**Pseudomonas aeruginosa PA5464 (Uncharacterized protein)**

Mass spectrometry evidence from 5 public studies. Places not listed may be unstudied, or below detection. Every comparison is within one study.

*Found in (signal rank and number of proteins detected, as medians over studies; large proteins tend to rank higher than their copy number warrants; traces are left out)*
  cultured cells (Pseudomonas aeruginosa with Pseudomonas phage WCHPA-P1)  rank 1600 of 3400 (1 study)
  cultured cells  rank 2100 of 3300 (4 studies, 730 to 2300)
  cultured cells (Pseudomonas aeruginosa with Pseudomonas phage phiKZ)  rank 2100 of 3300 (1 study)

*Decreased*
  hydrogen peroxide (2 h) vs untreated 2 h control, in Pseudomonas aeruginosa clinical isolate LESB58 grown in cation-adjusted Mueller-Hinton broth: 1.6x (n=4)